Title: Salmo salar LOC106588577 – Type-4 ice-structuring protein-like [A0A1S3PZQ9]

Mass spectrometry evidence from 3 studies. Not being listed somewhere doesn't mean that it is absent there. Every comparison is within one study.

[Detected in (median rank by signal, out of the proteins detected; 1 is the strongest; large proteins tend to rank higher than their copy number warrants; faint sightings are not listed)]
  blood plasma [#230 of 370 (1 study)]
  blood serum [#300 of 440 (1 study)]
  cerebellum [#2300 of 9300 (1 study)]
  optic tectum [#3100 of 9400 (1 study)]
  telencephalon [#3800 of 9700 (1 study)]
  medulla oblongata [#5200 of 9100 (1 study)]
  pituitary gland [#6000 of 9400 (1 study)]